# Nsdhl Sterol-4-alpha-carboxylate 3-dehydrogenase, decarboxylating, Rattus norvegicus [Q5PPL3]

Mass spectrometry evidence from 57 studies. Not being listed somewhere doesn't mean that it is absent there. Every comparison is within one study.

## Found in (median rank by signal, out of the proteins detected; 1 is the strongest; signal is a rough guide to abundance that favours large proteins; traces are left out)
atrial cardiomyocytes: no. 290 of 4400 (1 study)
liver: no. 350 of 3000 (14 studies, middle half 340 to 430)
primary hepatocytes: no. 420 of 2200 (1 study)
cardiac fibroblasts: no. 590 of 2800 (1 study)
prostate: no. 850 of 3900 (1 study)
cultured neuronal cells: no. 1100 of 6300 (1 study)
C6 cells: no. 690 of 1300 (1 study)
NR8383 macrophages: no. 700 of 1300 (1 study)
astrocytes: no. 1200 of 3700 (1 study)
RCS cells: no. 1100 of 3400 (1 study)
PC12 cells: no. 1200 of 3600 (1 study)
INS-1E cells: no. 1700 of 6300 (2 studies)
bone marrow mesenchymal stromal cells: no. 1900 of 7300 (1 study)
trigeminal ganglion: no. 1500 of 4800 (1 study)
NR8383 cells: no. 1400 of 3700 (2 studies, 700 to 2100)
cortical neurons: no. 1400 of 3300 (2 studies, 420 to 2400)
INS-1 832/13 cells: no. 1500 of 3200 (1 study)
spinal cord: no. 2100 of 5500 (4 studies, 1300 to 3800)
Sertoli cells: no. 2000 of 4400 (1 study)
cardiomyocytes: no. 2100 of 4200 (2 studies, 780 to 3400)
lateral septum: no. 2100 of 3800 (1 study)
hippocampus: no. 3100 of 8500 (2 studies, 3000 to 3200)
brain: no. 1900 of 3200 (3 studies, 1700 to 4700)
frontal cortex: no. 2800 of 6700 (1 study)
glomerulus: no. 2800 of 6200 (1 study)
INS-1 cells: no. 2600 of 5000 (1 study)
kidney: no. 3300 of 7300 (3 studies, 3100 to 5200)
kidney tubules: no. 3100 of 5900 (1 study)
testis: no. 2800 of 4400 (2 studies, 1900 to 3600)
submandibular gland: no. 3100 of 4700 (1 study)
neurointermediate lobe of pituitary: no. 4100 of 7800 (1 study)
cerebellar white matter: no. 3300 of 4900 (1 study)
right atrium: no. 3700 of 5700 (1 study)
primitive heart tube: no. 4100 of 7100 (1 study)
heart primordium: no. 4200 of 7200 (1 study)
left atrium: no. 3700 of 5600 (1 study)

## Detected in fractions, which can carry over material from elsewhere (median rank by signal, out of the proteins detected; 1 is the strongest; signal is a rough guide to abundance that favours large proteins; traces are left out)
liver, microsomes: no. 87 of 5400 (1 study)
INS-1E cells, membranes: no. 710 of 9300 (1 study)
L6 myoblasts, membranes: no. 720 of 6200 (1 study)
cultured neurons, membranes: no. 520 of 2300 (1 study)

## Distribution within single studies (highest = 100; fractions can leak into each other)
liver 100, skeletal muscle 4, brain 3, testis 2, down to spleen 2
fractions of INS-1E cells: membranes 100, whole 35, nucleus 16, cytoplasm 1

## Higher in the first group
angiotumoroid (tumor cells plus microvascular fragments) vs microvascular fragment spheroid — angiotumoroids of primary rat breast tumor cells co-cultured with adipose-derived microvascular fragments in low-attachment culture vs spheroids of rat adipose-derived microvascular fragments grown in low-attachment culture — 2-fold (n=4)
bile acid diet (1% w/w, 10 days) vs control diet — colonic epithelial cells isolated from male Wistar Munich rats — 1.4-fold (n=5)

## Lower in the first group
7-day myotubes vs undifferentiated myoblasts — membrane-enriched fraction of rat L6 myoblast cell line differentiated into myotubes — 1.3-fold (n=3)

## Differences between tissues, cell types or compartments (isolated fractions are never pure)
brain vs liver — Rattus norvegicus — 10-fold lower (n=3)
cytoplasm vs total lysate — Rattus norvegicus INS-1E cells — 41-fold lower (n=3)
membrane fraction vs total lysate — Rattus norvegicus INS-1E cells — 2.3-fold higher (n=3)
nucleus vs total lysate — Rattus norvegicus INS-1E cells — 2.3-fold lower (n=3)
kidney vs liver — Rattus norvegicus — quantified only in liver (n=3)
liver vs brain — Rattus norvegicus — 29-fold higher (n=8, technical repeats)
testis vs liver, both fresh frozen — Rattus norvegicus — 28-fold lower (n=4)
testis vs liver — Rattus norvegicus — 10-fold lower (n=3)